Caenorhabditis elegans cyh-1 (CYclin H)

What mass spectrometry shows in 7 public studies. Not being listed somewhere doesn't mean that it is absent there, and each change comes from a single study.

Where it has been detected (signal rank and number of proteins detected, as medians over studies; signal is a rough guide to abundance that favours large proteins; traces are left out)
whole body; rank 2300 of 4900 (2 studies, 1900 to 2800)
young adult; rank 3100 of 4900 (1 study)
whole organism; rank 3400 of 5200 (2 studies, 3200 to 3500)

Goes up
UV-B (60 mJ/cm2, 6 h) vs mock treatment — whole L1 larvae of Caenorhabditis elegans (wild type N2) — 1.7-fold (n=5)
day 15 vs day 1 of adulthood, wild type — whole adult C. elegans worms — 1.7-fold (n=4)

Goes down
added Hsp17 vs no added chaperone — soluble fraction of lysate from non-synchronized hsp-17 deletion Caenorhabditis elegans heated at 37 °C — 1.6-fold (n=4)